Title: Nup98, Nuclear pore complex protein Nup98-Nup96, Rattus norvegicus [P49793]

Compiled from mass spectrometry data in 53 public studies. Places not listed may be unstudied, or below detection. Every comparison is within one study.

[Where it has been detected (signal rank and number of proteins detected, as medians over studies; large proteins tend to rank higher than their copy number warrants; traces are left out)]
- R28 cells; no. 320 of 4200 (1 study)
- heart primordium; no. 590 of 7200 (1 study)
- primitive heart tube; no. 770 of 7100 (1 study)
- INS-1 832/13 cells; no. 800 of 3200 (1 study)
- neurointermediate lobe of pituitary; no. 1300 of 7400 (2 studies, 1300 to 1400)
- INS-1 cells; no. 1100 of 5000 (1 study)
- right atrium; no. 1300 of 5700 (1 study)
- thymus; no. 1000 of 3800 (1 study)
- astrocytes; no. 1000 of 3700 (1 study)
- left atrium; no. 1300 of 5600 (1 study)
- atrial cardiomyocytes; no. 1200 of 4400 (1 study)
- INS-1E cells; no. 1500 of 6300 (2 studies, 980 to 2000)
- bone marrow mesenchymal stromal cells; no. 1600 of 7300 (1 study)
- right ventricle; no. 1500 of 5300 (1 study)
- frontal cortex; no. 1700 of 6700 (1 study)
- left ventricle; no. 1600 of 5400 (1 study)
- PC12 cells; no. 1400 of 3700 (2 studies, 500 to 2300)
- cardiomyocytes; no. 1600 of 4700 (2 studies, 1000 to 2100)
- RCS cells; no. 1400 of 3400 (1 study)
- spinal cord; no. 1900 of 6200 (3 studies, 1400 to 2300)
- skeletal muscle; no. 1300 of 2600 (2 studies, 410 to 2200)
- prostate; no. 1600 of 3900 (1 study)
- NR8383 cells; no. 2100 of 6000 (1 study)
- lung; no. 2400 of 7600 (2 studies, 2300 to 2600)
- heart; no. 2100 of 5500 (4 studies, 1500 to 2900)
- spleen; no. 1500 of 2600 (1 study)
- cardiomyocyte-neuron co-culture; no. 1500 of 2500 (1 study)
- liver; no. 1900 of 3900 (6 studies, 290 to 2500)
- kidney; no. 2800 of 7300 (3 studies, 2400 to 2800)
- hippocampus; no. 2900 of 8000 (3 studies, 2700 to 4600)
- ovary; no. 1600 of 2300 (1 study)
- testis; no. 2200 of 4200 (2 studies, 2000 to 2300)
- submandibular gland; no. 2300 of 4700 (1 study)
- cortical neurons; no. 2300 of 4700 (1 study)
- lateral septum; no. 2100 of 3800 (1 study)
- spermatids; no. 2400 of 4200 (1 study)
- Sertoli cells; no. 2500 of 4400 (1 study)
- spermatocytes; no. 2500 of 4300 (1 study)
- cultured neuronal cells; no. 3000 of 6300 (1 study)
- heart left ventricle; no. 2200 of 3400 (1 study)
- medial prefrontal cortex; no. 2700 of 4500 (1 study)
- glomerulus; no. 3600 of 6200 (1 study)
- kidney tubules; no. 3600 of 5900 (1 study)
- cerebellum molecular layer; no. 3300 of 5100 (1 study)
- trigeminal ganglion; no. 3300 of 4800 (1 study)

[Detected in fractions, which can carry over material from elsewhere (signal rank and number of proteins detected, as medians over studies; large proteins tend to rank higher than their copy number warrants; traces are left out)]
- INS-1E cells, nucleus; no. 260 of 9300 (1 study)
- L6 myoblasts, membranes; no. 980 of 6200 (1 study)

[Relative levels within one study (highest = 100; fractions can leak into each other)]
- skeletal muscle 100, spleen 7, testis 4, lung 4, down to brain 2
- fractions of INS-1E cells: nucleus 100, whole 5, cytoplasm 1, membranes 1

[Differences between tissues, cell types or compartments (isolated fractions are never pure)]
- Rattus norvegicus INS-1E cells; cytoplasm vs total lysate: 5.8-fold lower (n=3)
- Rattus norvegicus INS-1E cells; membrane fraction vs total lysate: 11-fold lower (n=3)
- Rattus norvegicus INS-1E cells; nucleus vs total lysate: 18-fold higher (n=3)
- Rattus norvegicus; skeletal muscle vs heart: 50-fold higher (n=8, technical repeats)

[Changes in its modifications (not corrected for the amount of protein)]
- S1059 and/or S1063 phosphorylation (P49793): differentiated rat L6 myotubes; hyperosmotic stress vs untreated: 1.5-fold lower (n=3)